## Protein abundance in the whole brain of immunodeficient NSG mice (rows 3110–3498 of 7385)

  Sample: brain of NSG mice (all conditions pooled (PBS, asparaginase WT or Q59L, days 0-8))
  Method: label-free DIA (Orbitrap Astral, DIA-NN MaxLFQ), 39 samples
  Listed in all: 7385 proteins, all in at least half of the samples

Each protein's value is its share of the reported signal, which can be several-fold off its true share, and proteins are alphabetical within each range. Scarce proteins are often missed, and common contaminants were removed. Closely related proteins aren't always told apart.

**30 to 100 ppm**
  RIKEN cDNA 2310061I04 gene (2310061I04Rik) [B8JJ69]
  Alpha-aminoadipic semialdehyde synthase, mitochondrial (Aass) [Q99K67]
  ABC-type oligopeptide transporter ABCB9 (Abcb9) [Q9JJ59]
  Broad substrate specificity ATP-binding cassette transporter ABCG2 (Abcg2) [Q7TMS5]
  Phospholipase ABHD3 (Abhd3) [Q91ZH7]
  Tyrosine-protein kinase ABL2 (Abl2) [Q4JIM5]
  BRISC complex subunit Abraxas 2 (Abraxas2) [Q3TCJ1]
  Aggrecan core protein (Acan) [Q61282]
  Acyl-CoA-binding domain-containing protein 5 (Acbd5) [Q5XG73]
  Lysosomal acid phosphatase (Acp2) [P24638]
  Long-chain-fatty-acid--CoA ligase 5 (Acsl5) [Q8JZR0]
  Activin receptor type-2A (Acvr2a) [P27038]
  Adenylate cyclase type 2 (Adcy2) [Q80TL1]
  AFG1-like ATPase (Afg1l) [Q3V384]
  1-acyl-sn-glycerol-3-phosphate acyltransferase epsilon (Agpat5) [Q9D1E8]
  Allograft inflammatory factor 1 (Aif1) [O70200]
  A-kinase anchor protein 10, mitochondrial (Akap10) [O88845]
  RAC-alpha serine/threonine-protein kinase (Akt1) [P31750]
  Dolichyl-phosphate beta-glucosyltransferase (Alg5) [Q9DB25]
  Aminomethyltransferase, mitochondrial (Amt) [Q8CFA2]
  Ankyrin repeat and MYND domain-containing protein 2 (Ankmy2) [Q3TPE9]
  Aminopeptidase N (Anpep) [P97449]
  AP-3 complex subunit beta-1 (Ap3b1) [Q9Z1T1]
  ADP-ribosylation factor 2 (Arf2) [Q8BSL7]
  Brefeldin A-inhibited guanine nucleotide-exchange protein 1 (Arfgef1) [G3X9K3]
  Brefeldin A-inhibited guanine nucleotide-exchange protein 3 (Arfgef3) [Q3UGY8]
  Arginine and glutamate-rich protein 1 (Arglu1) [Q3UL36]
  Armadillo repeat-containing protein 8 (Armc8) [Q9DBR3]
  Splicing regulator ARVCF (Arvcf) [P98203]
  Aspartate beta-hydroxylase domain-containing protein 2 (Asphd2) [Q80VP9]
  Astrotactin-1 (Astn1) [Q61137]
  Autophagy-related protein 2 homolog B (Atg2b) [Q80XK6]
  Autophagy protein 5 (Atg5) [Q99J83]
  Autophagy-related protein 9A (Atg9a) [Q68FE2]
  Endoplasmic reticulum transmembrane helix translocase (Atp13a1) [Q9EPE9]
  Probable phospholipid-transporting ATPase IIB (Atp9b) [P98195]
  Zinc-alpha-2-glycoprotein (Azgp1) [Q64726]
  B-cell receptor-associated protein 29 (Bcap29) [Q61334]
  Breast cancer anti-estrogen resistance protein 1 (Bcar1) [Q61140]
  BRCA2 and CDKN1A-interacting protein (Bccip) [Q9CWI3]
  Bcl-2-like protein 2 (Bcl2l2) [P70345]
  Brain-enriched guanylate kinase-associated protein (Begain) [Q68EF6]
  Bridge-like lipid transfer protein family member 3B (Bltp3b) [A2RSJ4]
  Biorientation of chromosomes in cell division protein 1-like 1 (Bod1l) [E9Q6J5]
  Serine/threonine-protein kinase B-raf (Braf) [P28028]
  BMP/retinoic acid-inducible neural-specific protein 1 (Brinp1) [Q920P3]
  BRO1 domain-containing protein BROX (Brox) [Q8K2Q7]
  Transcription factor BTF3 (Btf3) [Q64152]
  eIF5-mimic protein 1 (Bzw2) [Q91VK1]
  Complement C1q subcomponent subunit A (C1qa) [P98086]
  Complement C1q tumor necrosis factor-related protein 4 (C1qtnf4) [Q8R066]
  Complement C1q tumor necrosis factor-related protein 5 (C1qtnf5) [Q8K479]
  CDK5 and ABL1 enzyme substrate 1 (Cables1) [Q9ESJ1]
  Calcium-binding protein 1 (Cabp1) [Q9JLK7]
  Calmodulin-regulated spectrin-associated protein 1 (Camsap1) [A2AHC3]
  Calmodulin-regulated spectrin-associated protein 2 (Camsap2) [Q8C1B1]
  Probable cysteine--tRNA ligase, mitochondrial (Cars2) [Q8BYM8]
  Voltage-dependent calcium channel beta subunit-associated regulatory protein (Cbarp) [Q66L44]
  Cystathionine beta-synthase (Cbs) [Q91WT9]
  Coiled-coil and C2 domain-containing protein 1A (Cc2d1a) [Q8K1A6]
  Coiled-coil domain-containing protein 85C (Ccdc85c) [E9Q6B2]
  Coiled-coil domain-containing protein 91 (Ccdc91) [Q9D8L5]
  ADP-ribosyl cyclase/cyclic ADP-ribose hydrolase 1 (Cd38) [P56528]
  CD9 antigen (Cd9) [P40240]
  Cdc42 effector protein 1 (Cdc42ep1) [Q91W92]
  Cadherin-11 (Cdh11) [P55288]
  Cyclin-dependent kinase 11B (Cdk11b) [P24788]
  Cyclin-dependent kinase 17 (Cdk17) [Q8K0D0]
  Cyclin-dependent kinase 18 (Cdk18) [Q04899]
  Cilia- and flagella-associated protein 20 (Cfap20) [Q8BTU1]
  Complement factor B (Cfb) [P04186]
  Chromosome alignment-maintaining phosphoprotein 1 (Champ1) [Q8K327]
  Chromodomain-helicase-DNA-binding protein 4 (Chd4) [Q6PDQ2]
  Charged multivesicular body protein 6 (Chmp6) [P0C0A3]
  N-chimaerin (Chn1) [Q91V57]
  H(+)/Cl(-) exchange transporter 6 (Clcn6) [O35454]
  CCR4-NOT transcription complex subunit 3 (Cnot3) [Q8K0V4]
  Cannabinoid receptor 1 (Cnr1) [P47746]
  Contactin-4 (Cntn4) [Q69Z26]
  Collagen alpha-1(IV) chain (Col4a1) [P02463]
  2-methoxy-6-polyprenyl-1,4-benzoquinol methylase, mitochondrial (Coq5) [Q9CXI0]
  Cleavage and polyadenylation specificity factor subunit 3 (Cpsf3) [Q9QXK7]
  Ceramide-1-phosphate transfer protein (Cptp) [Q8BS40]
  Cleavage stimulation factor subunit 2 (Cstf2) [Q8BIQ5]
  C-terminal-binding protein 2 (Ctbp2) [P56546]
  CUE domain-containing protein 2 (Cuedc2) [Q9CXX9]
  Copper homeostasis protein cutC homolog (Cutc) [Q9D8X1]
  Coxsackievirus and adenovirus receptor homolog (Cxadr) [P97792]
  Cytochrome P450 4X1 (Cyp4x1) [Q6A152]
  Disabled homolog 2-interacting protein (Dab2ip) [Q3UHC7]
  DDB1- and CUL4-associated factor 8 (Dcaf8) [Q8N7N5]
  Phospholipase DDHD1 (Ddhd1) [Q80YA3]
  Probable ATP-dependent RNA helicase DDX23 (Ddx23) [D3Z0M9]
  Dihydroorotate dehydrogenase (quinone), mitochondrial (Dhodh) [O35435]
  Deoxyhypusine synthase (Dhps) [Q3TXU5]
  DnaJ homolog subfamily C member 10 (Dnajc10) [Q9DC23]
  DnaJ heat shock protein family (Hsp40) member C13 (Dnajc13) [D4AFX7]
  DnaJ homolog subfamily C member 7 (Dnajc7) [Q9QYI3]
  Protein DOP1B (Dop1b) [Q3UHQ6]
  Dipeptidyl peptidase 9 (Dpp9) [Q8BVG4]
  Elongation factor-like GTPase 1 (Efl1) [Q8C0D5]
  Translation initiation factor eIF2B subunit delta (Eif2b4) [Q61749]
  Zinc phosphodiesterase ELAC protein 2 (Elac2) [Q80Y81]
  Elongator complex protein 3 (Elp3) [Q9CZX0]
  Embigin (Emb) [P21995]
  Endoplasmic reticulum membrane protein complex subunit 7 (Emc7) [Q9EP72]
  ER membrane protein complex subunit 8 (Emc8) [O70378]
  Glutamyl aminopeptidase (Enpep) [P16406]
  Protein 4.2 (Epb42) [P49222]
  Endoplasmic reticulum-Golgi intermediate compartment protein 3 (Ergic3) [Q9CQE7]
  Extended synaptotagmin-1 (Esyt1) [Q3U7R1]
  Extended synaptotagmin-2 (Esyt2) [Q3TZZ7]
  Exocyst complex component 6B (Exoc6b) [A6H5Z3]
  Exosome complex component 10 (Exosc10) [P56960]
  FAS-associated factor 1 (Faf1) [P54731]
  FAT atypical cadherin 1 (Fat1) [A0A087WRT4]
  Protocadherin Fat 3 (Fat3) [Q8BNA6]
  FHF complex subunit HOOK interacting protein 2A (Fhip2a) [Q8CDM8]
  Four and a half LIM domains protein 1 (Fhl1) [P97447]
  Peptidyl-prolyl cis-trans isomerase FKBP5 (Fkbp5) [Q64378]
  Formin-2 (Fmn2) [Q9JL04]
  Formin-like protein 2 (Fmnl2) [A2APV2]
  Fibronectin (Fn1) [P11276]
  Alpha-ketoglutarate-dependent dioxygenase FTO (Fto) [Q8BGW1]
  Frataxin, mitochondrial (Fxn) [O35943]
  Gamma-aminobutyric acid receptor-associated protein-like 1 (Gabarapl1) [Q8R3R8]
  Gamma-aminobutyric acid receptor subunit alpha-3 (Gabra3) [P26049]
  Large ribosomal subunit protein mL64 (Gadd45gip1) [Q9CR59]
  Guanidinoacetate N-methyltransferase (Gamt) [O35969]
  Transcriptional repressor p66-beta (Gatad2b) [Q8VHR5]
  Golgi-specific brefeldin A-resistance guanine nucleotide exchange factor 1 (Gbf1) [Q6DFZ1]
  Glutamine--fructose-6-phosphate aminotransferase [isomerizing] 1 (Gfpt1) [P47856]
  ADP-ribosylation factor-binding protein GGA3 (Gga3) [Q8BMI3]
  Gap junction gamma-3 protein (Gjc3) [Q921C1]
  Ganglioside GM2 activator (Gm2a) [Q60648]
  Mannose-1-phosphate guanylyltransferase regulatory subunit alpha (Gmppa) [Q922H4]
  Guanine nucleotide-binding protein G(i) subunit alpha-1 (Gnai1) [B2RSH2]
  Golgin subfamily A member 2 (Golga2) [Q921M4]
  Golgin subfamily A member 7 (Golga7) [Q91W53]
  Golgi-associated PDZ and coiled-coil motif-containing protein (Gopc) [Q8BH60]
  Glycerol-3-phosphate acyltransferase 4 (Gpat4) [Q8K2C8]
  Glycerophosphocholine phosphodiesterase GPCPD1 (Gpcpd1) [Q8C0L9]
  Phosphatidylinositol-glycan-specific phospholipase D (Gpld1) [O70362]
  G protein-regulated inducer of neurite outgrowth 3 (Gprin3) [Q8BWS5]
  Glutathione peroxidase 3 (Gpx3) [P46412]
  G-rich sequence factor 1 (Grsf1) [Q8C5Q4]
  Glutathione S-transferase Mu 2 (Gstm2) [P15626]
  Intracellular hyaluronan-binding protein 4 (Habp4) [Q9JKS5]
  Very-long-chain (3R)-3-hydroxyacyl-CoA dehydratase 2 (Hacd2) [Q9D3B1]
  E3 ubiquitin-protein ligase HECTD1 (Hectd1) [Q69ZR2]
  Probable E3 ubiquitin-protein ligase HERC4 (Herc4) [Q6PAV2]
  Heterogeneous nuclear ribonucleoprotein U-like protein 1 (Hnrnpul1) [Q8VDM6]
  11-beta-hydroxysteroid dehydrogenase 1 (Hsd11b1) [P50172]
  Immunoglobulin-binding protein 1 (Igbp1) [Q61249]
  IgLON family member 5 (Iglon5) [Q8HW98]
  Immunoglobulin superfamily member 11 (Igsf11) [P0C673]
  Interleukin-1 receptor accessory protein (Il1rap) [Q61730]
  Inosine-5'-monophosphate dehydrogenase 1 (Impdh1) [P50096]
  Inverted formin-2 (Inf2) [Q0GNC1]
  Ras GTPase-activating-like protein IQGAP1 (Iqgap1) [Q9JKF1]
  Ubiquitin-like protein ISG15 (Isg15) [Q64339]
  Inositol-3-phosphate synthase 1 (Isyna1) [Q9JHU9]
  Integrin alpha-V (Itgav) [P43406]
  Junction plakoglobin (Jup) [Q02257]
  KN motif and ankyrin repeat domain-containing protein 2 (Kank2) [Q8BX02]
  Voltage-gated potassium channel subunit beta-1 (Kcnab1) [P63143]
  Small conductance calcium-activated potassium channel protein 2 (Kcnn2) [P58390]
  Kell blood group glycoprotein homolog (Kel) [Q9EQF2]
  UPF0606 protein KIAA1549 (Kiaa1549) [Q68FD9]
  Kinesin-like protein KIF3A (Kif3a) [P28741]
  Kinase suppressor of Ras 1 (Ksr1) [Q61097]
  Endoribonuclease LACTB2 (Lactb2) [Q99KR3]
  Lysocardiolipin acyltransferase 1 (Lclat1) [Q3UN02]
  G-protein coupled receptor-associated protein LMBRD2 (Lmbrd2) [Q8C561]
  Serine/threonine-protein kinase LMTK3 (Lmtk3) [Q5XJV6]
  Leucyl-cystinyl aminopeptidase (Lnpep) [Q8C129]
  Lysophosphatidic acid receptor 1 (Lpar1) [P61793]
  Alpha-2-macroglobulin receptor-associated protein (Lrpap1) [P55302]
  Leucine-rich repeat-containing protein 4C (Lrrc4c) [Q8C031]
  Leucine-rich repeat-containing protein 73 (Lrrc73) [B2RWC4]
  Leucine-rich repeat flightless-interacting protein 1 (Lrrfip1) [Q3UZ39]
  Leucine-rich repeat transmembrane neuronal protein 1 (Lrrtm1) [Q8K377]
  U6 snRNA-associated Sm-like protein LSm2 (Lsm2) [O35900]
  U6 snRNA-associated Sm-like protein LSm6 (Lsm6) [P62313]
  Leucine zipper protein 1 (Luzp1) [Q8R4U7]
  LYR motif-containing protein 4 (Lyrm4) [Q8K215]
  Cation-dependent mannose-6-phosphate receptor (M6pr) [P24668]
  ADP-ribose glycohydrolase MACROD1 (Macrod1) [Q922B1]
  E3 ubiquitin-protein transferase MAEA (Maea) [Q4VC33]
  Membrane-associated guanylate kinase, WW and PDZ domain-containing protein 2 (Magi2) [Q9WVQ1]
  m-AAA protease-interacting protein 1, mitochondrial (Maip1) [Q8BHE8]
  Mesencephalic astrocyte-derived neurotrophic factor (Manf) [Q9CXI5]
  MAP7 domain-containing protein 1 (Map7d1) [A2AJI0]
  E3 ubiquitin-protein ligase MARCHF5 (Marchf5) [Q3KNM2]
  Microtubule-associated serine/threonine-protein kinase 3 (Mast3) [Q3U214]
  Matrilin-4 (Matn4) [O89029]
  Mapk-regulated corepressor-interacting protein 1 (Mcrip1) [Q3UGS4]
  [F-actin]-monooxygenase MICAL1 (Mical1) [Q8VDP3]
  Calcium uptake protein 1, mitochondrial (Micu1) [Q8VCX5]
  Large ribosomal subunit protein uL13m (Mrpl13) [Q9D1P0]
  Large ribosomal subunit protein uL18m (Mrpl18) [Q9CQL5]
  Large ribosomal subunit protein bL19m (Mrpl19) [Q9D338]
  Large ribosomal subunit protein bL28m (Mrpl28) [Q9D1B9]
  Large ribosomal subunit protein mL40 (Mrpl40) [Q9Z2Q5]
  Large ribosomal subunit protein mL44 (Mrpl44) [Q9CY73]
  Large ribosomal subunit protein uL29m (Mrpl47) [Q8K2Y7]
  Large ribosomal subunit protein bL9m (Mrpl9) [Q99N94]
  Small ribosomal subunit protein bS1m (Mrps28) [Q9CY16]
  Large ribosomal subunit protein mL65 (Mrps30) [Q9D0G0]
  Small ribosomal subunit protein mS34 (Mrps34) [Q9JIK9]
  Metastasis-associated protein MTA2 (Mta2) [Q9R190]
  Mitochondrial transcription rescue factor 1 (Mtres1) [Q9CQF4]
  Protein MTSS 2 (Mtss2) [Q6P9S0]
  Myb-binding protein 1A (Mybbp1a) [Q7TPV4]
  MYG1 exonuclease (Myg1) [Q9JK81]
  Myosin light chain 6B (Myl6b) [Q8CI43]
  Unconventional myosin-Ic (Myo1c) [Q9WTI7]
  N-alpha-acetyltransferase 10 (Naa10) [Q9QY36]
  N-alpha-acetyltransferase 25, NatB auxiliary subunit (Naa25) [Q8BWZ3]
  N-alpha-acetyltransferase 50 (Naa50) [Q6PGB6]
  Nuclear receptor coactivator 5 (Ncoa5) [Q91W39]
  Necdin (Ndn) [P25233]
  Protein kinase C-binding protein NELL2 (Nell2) [Q61220]
  Neogenin (Neo1) [P97798]
  Nucleoside diphosphate kinase 3 (Nme3) [Q9WV85]
  RNA-binding protein Nova-2 (Nova2) [A0A1W2P872]
  Probable aminopeptidase NPEPL1 (Npepl1) [Q6NSR8]
  N-acetylneuraminate lyase (Npl) [Q9DCJ9]
  NAD(P)H dehydrogenase [quinone] 1 (Nqo1) [Q64669]
  RNA cytosine C(5)-methyltransferase NSUN2 (Nsun2) [Q1HFZ0]
  NudC domain-containing protein 1 (Nudcd1) [Q6PIP5]
  Nucleoporin 205 (Nup205) [B9EJ54]
  Nuclear pore complex protein Nup54 (Nup54) [Q8BTS4]
  Noelin-2 (Olfm2) [Q8BM13]
  Oxysterol-binding protein-related protein 9 (Osbpl9) [A2A8Z1]
  Osteoclast-stimulating factor 1 (Ostf1) [Q62422]
  OTU domain-containing protein 7B (Otud7b) [B2RUR8]
  Putative monooxygenase p33MONOX (P33monox) [Q9DBN4]
  Transmembrane prolyl 4-hydroxylase (P4htm) [Q8BG58]
  Serine/threonine-protein kinase PAK 5 (Pak5) [Q8C015]
  Probable proline--tRNA ligase, mitochondrial (Pars2) [Q8CFI5]
  Pterin-4-alpha-carbinolamine dehydratase 2 (Pcbd2) [Q9CZL5]
  Protocadherin 10 (Pcdh10) [E9PX28]
  Neuroendocrine convertase 2 (Pcsk2) [P21661]
  Peroxisomal biogenesis factor 19 (Pex19) [Q8VCI5]
  PiggyBac transposable element-derived protein 5 (Pgbd5) [D3YZI9]
  Phosphatidylinositol 4-kinase type 2-alpha (Pi4k2a) [Q2TBE6]
  GPI-anchor transamidase (Pigk) [Q9CXY9]
  Phosphatidylinositol 4,5-bisphosphate 3-kinase catalytic subunit beta isoform (Pik3cb) [Q8BTI9]
  Phosphoinositide 3-kinase regulatory subunit 4 (Pik3r4) [Q8VD65]
  Membrane-associated phosphatidylinositol transfer protein 3 (Pitpnm3) [Q3UHE1]
  Lysosomal phospholipase A and acyltransferase (Pla2g15) [Q8VEB4]
  Phospholipase A and acyltransferase 3 (Plaat3) [Q8R3U1]
  1-phosphatidylinositol 4,5-bisphosphate phosphodiesterase beta-3 (Plcb3) [P51432]
  Polyisoprenoid diphosphate/phosphate phosphohydrolase PLPP6 (Plpp6) [Q9D4F2]
  Plexin domain-containing protein 2 (Plxdc2) [Q9DC11]
  Plexin-B2 (Plxnb2) [B2RXS4]
  Pro-MCH (Pmch) [P56942]
  Protein O-glucosyltransferase 1 (Poglut1) [Q8BYB9]
  Protein-serine O-palmitoleoyltransferase porcupine (Porcn) [Q9JJJ7]
  Peptidyl-prolyl cis-trans isomerase G (Ppig) [A2AR02]
  Serine/threonine-protein phosphatase 2A 55 kDa regulatory subunit B gamma isoform (Ppp2r2c) [Q8BG02]
  Phosphatidylinositol 3,4,5-trisphosphate-dependent Rac exchanger 1 protein (Prex1) [Q69ZK0]
  5'-AMP-activated protein kinase subunit gamma-2 (Prkag2) [Q91WG5]
  U4/U6 small nuclear ribonucleoprotein Prp31 (Prpf31) [Q8CCF0]
  U4/U6 small nuclear ribonucleoprotein Prp4 (Prpf4) [Q9DAW6]
  Pre-mRNA-processing factor 6 (Prpf6) [Q91YR7]
  Peroxiredoxin-like 2C (Prxl2c) [Q9D1A0]
  Proteasome activator complex subunit 3 (Psme3) [P61290]
  Phosphatidylinositol 3,4,5-trisphosphate 3-phosphatase and dual-specificity protein phosphatase PTEN (Pten) [O08586]
  Prostaglandin G/H synthase 1 (Ptgs1) [P22437]
  Phosphatidylglycerophosphatase and protein-tyrosine phosphatase 1 (Ptpmt1) [Q66GT5]
  Tyrosine-protein phosphatase non-receptor type 9 (Ptpn9) [O35239]
  Receptor-type tyrosine-protein phosphatase F (Ptprf) [A2A8L5]
  Peptidyl-tRNA hydrolase 2, mitochondrial (Ptrh2) [Q8R2Y8]
  Purine-rich element-binding protein gamma (Purg) [Q8R4E6]
  Rab5 GDP/GTP exchange factor (Rabgef1) [Q9JM13]
  Ral GTPase-activating protein subunit alpha-1 (Ralgapa1) [Q6GYP7]
  RNA guanine-N7 methyltransferase activating subunit (Ramac) [Q9CQY2]
  Ras GTPase-activating protein 1 (Rasa1) [E9PYG6]
  RNA-binding protein 10 (Rbm10) [Q99KG3]
  Protein RCC2 (Rcc2) [Q8BK67]
  Reticulocalbin-1 (Rcn1) [Q05186]
  RELT-like protein 2 (Rell2) [Q8BRJ3]
  RalBP1-associated Eps domain-containing protein 2 (Reps2) [Q80XA6]
  Rho-related GTP-binding protein RhoG (Rhog) [P84096]
  Telomere-associated protein RIF1 (Rif1) [Q6PR54]
  Regulating synaptic membrane exocytosis protein 3 (Rims3) [Q80U57]
  Ras and Rab interactor 1 (Rin1) [Q921Q7]
  Regulator of MON1-CCZ1 complex (Rmc1) [Q8VC42]
  Roundabout homolog 2 (Robo2) [Q7TPD3]
  Replication protein A 32 kDa subunit (Rpa2) [Q62193]
  Large ribosomal subunit protein eL31 (Rpl31) [P62900]
  Small ribosomal subunit protein eS24 (Rps24) [P62849]
  Ribosomal protein S6 kinase alpha-5 (Rps6ka5) [Q8C050]
  RNA polymerase-associated protein RTF1 homolog (Rtf1) [A2AQ19]
  NAD(P)H oxidoreductase RTN4IP1, mitochondrial (Rtn4ip1) [Q924D0]
  NAD(+) hydrolase SARM1 (Sarm1) [Q6PDS3]
  Sodium channel regulatory subunit beta-2 (Scn2b) [Q56A07]
  Protein sidekick-2 (Sdk2) [Q6V4S5]
  Protein transport protein Sec16A (Sec16a) [E9QAT4]
  SEC23-interacting protein (Sec23ip) [Q6NZC7]
  Protein transport protein Sec61 subunit alpha isoform 2 (Sec61a2) [Q9JLR1]
  Selenoprotein F (Selenof) [Q9ERR7]
  Protein adenylyltransferase SelO, mitochondrial (Selenoo) [Q9DBC0]
  Semaphorin-7A (Sema7a) [Q9QUR8]
  Selenide, water dikinase 1 (Sephs1) [Q8BH69]
  Leukocyte elastase inhibitor (Serpinb9) [O08797]
  Neuroserpin (Serpini1) [O35684]
  SH2B adapter protein 1 (Sh2b1) [Q91ZM2]
  SH2 domain-containing protein 5 (Sh2d5) [Q8JZW5]
  NAD-dependent protein deacylase sirtuin-5, mitochondrial (Sirt5) [Q8K2C6]
  Superkiller complex protein 2 (Skic2) [Q6NZR5]
  Na(+)/citrate cotransporter (Slc13a5) [Q67BT3]
  Solute carrier family 22 member 23 (Slc22a23) [Q3UHH2]
  Mitochondrial carnitine/acylcarnitine carrier protein (Slc25a20) [Q9Z2Z6]
  Equilibrative nucleoside transporter 1 (Slc29a1) [Q9JIM1]
  Equilibrative nucleoside transporter 2 (Slc29a2) [Q61672]
  Zinc transporter ZIP10 (Slc39a10) [Q6P5F6]
  Zinc transporter ZIP12 (Slc39a12) [Q5FWH7]
  Sodium-dependent proline transporter (Slc6a7) [Q6PGE7]
  Solute carrier family 7 member 14 (Slc7a14) [Q8BXR1]
  Sodium/hydrogen exchanger 6 (Slc9a6) [A1L3P4]
  Sarcolemmal membrane-associated protein (Slmap) [Q3URD3]
  SWI/SNF-related matrix-associated actin-dependent regulator of chromatin subfamily A member 5 (Smarca5) [Q91ZW3]
  Serine/threonine-protein kinase SMG1 (Smg1) [Q8BKX6]
  Small integral membrane protein 20 (Smim20) [D3Z7Q2]
  Sphingomyelin phosphodiesterase 2 (Smpd2) [O70572]
  E3 ubiquitin-protein ligase SMURF1 (Smurf1) [Q9CUN6]
  U5 small nuclear ribonucleoprotein 40 kDa protein (Snrnp40) [Q6PE01]
  Small nuclear ribonucleoprotein-associated protein B (Snrpb) [P27048]
  Beta-1-syntrophin (Sntb1) [Q99L88]
  Sorting nexin-7 (Snx7) [Q9CY18]
  Son of sevenless homolog 1 (Sos1) [Q62245]
  Signal peptidase complex subunit 3 (Spcs3) [Q6ZWQ7]
  Sequestosome-1 (Sqstm1) [Q64337]
  Signal transducing adapter molecule 2 (Stam2) [O88811]
  StAR-related lipid transfer protein 7, mitochondrial (Stard7) [Q8R1R3]
  Stromal interaction molecule 2 (Stim2) [P83093]
  Serine/threonine-protein kinase 38-like (Stk38l) [Q7TSE6]
  Spermatid perinuclear RNA-binding protein (Strbp) [Q91WM1]
  Striatin-interacting protein 1 (Strip1) [Q8C079]
  Transcription elongation factor SPT5 (Supt5h) [O55201]
  Synergin gamma (Synrg) [Q5SV85]
  Threonine--tRNA ligase, mitochondrial (Tars2) [Q3UQ84]
  T-complex protein 11-like protein 1 (Tcp11l1) [Q8BTG3]
  Protein-glutamine gamma-glutamyltransferase 2 (Tgm2) [P21981]
  Transmembrane emp24 domain-containing protein 7 (Tmed7) [D3YZZ5]
  Transmembrane protein 132A (Tmem132a) [Q922P8]
  Transmembrane protein 178B (Tmem178b) [A0A5F8MQ13]
  Trophoblast glycoprotein (Tpbg) [Q9Z0L0]
  Thiopurine S-methyltransferase (Tpmt) [O55060]
  Trafficking protein particle complex subunit 12 (Trappc12) [Q8K2L8]
  Telomerase RNA component interacting RNase (Trir) [Q9D735]
  Tumor protein p53-inducible protein 11 (Trp53i11) [Q4QQM4]
  Transient receptor potential cation channel subfamily V member 2 (Trpv2) [Q9WTR1]
  Tuberin (Tsc2) [Q61037]
  Tetratricopeptide repeat protein 1 (Ttc1) [Q91Z38]
  Tetratricopeptide repeat protein 38 (Ttc38) [A3KMP2]
  Dolichyl-diphosphooligosaccharide--protein glycosyltransferase subunit TUSC3 (Tusc3) [Q8BTV1]
  Splicing factor U2AF 35 kDa subunit (U2af1) [Q9D883]
  Ubiquitin-associated protein 1 (Ubap1) [Q8BH48]
  Ubiquitin-associated and SH3 domain-containing protein B (Ubash3b) [Q8BGG7]
  Ubiquitin-conjugating enzyme E2 Z (Ube2z) [Q3UE37]
  Ubiquitin conjugation factor E4 A (Ube4a) [E9Q735]
  Ubiquitin conjugation factor E4 B (Ube4b) [Q9ES00]
  Uridine-cytidine kinase-like 1 (Uckl1) [Q91YL3]
  Ceramide glucosyltransferase (Ugcg) [O88693]
  Ubiquinol-cytochrome c reductase complex assembly factor 2 (Uqcc2) [Q9CQY6]
  Uroporphyrinogen-III synthase (Uros) [P51163]
  Ubiquitin carboxyl-terminal hydrolase 24 (Usp24) [B1AY13]
  ubiquitinyl hydrolase 1 (Usp31) [E9Q6Y8]
  Ubiquitin carboxyl-terminal hydrolase 4 (Usp4) [P35123]
  Vacuolar protein sorting-associated protein 16 homolog (Vps16) [Q920Q4]
  Vacuolar protein sorting-associated protein 33A (Vps33a) [Q9D2N9]
  Vacuolar protein sorting-associated protein 53 homolog (Vps53) [Q8CCB4]
  von Willebrand factor A domain-containing protein 5B2 (Vwa5b2) [Q3UR50]
  WD repeat-containing protein 20 (Wdr20) [Q3UWE6]
  WD repeat-containing protein 41 (Wdr41) [Q3UDP0]
  WD repeat domain phosphoinositide-interacting protein 4 (Wdr45) [Q91VM3]
  WD repeat-containing protein 91 (Wdr91) [Q7TMQ7]
  WD repeat domain phosphoinositide-interacting protein 1 (Wipi1) [Q8R3E3]
  Exportin-4 (Xpo4) [Q9ESJ0]
  Exportin-5 (Xpo5) [Q924C1]
  5'-3' exoribonuclease 2 (Xrn2) [Q9DBR1]
  Tyrosine--tRNA ligase, mitochondrial (Yars2) [Q8BYL4]
  Protein YIF1B (Yif1b) [Q9CX30]
  YLP motif-containing protein 1 (Ylpm1) [Q9R0I7]
  Zinc finger protein 512 (Znf512) [Q69Z99]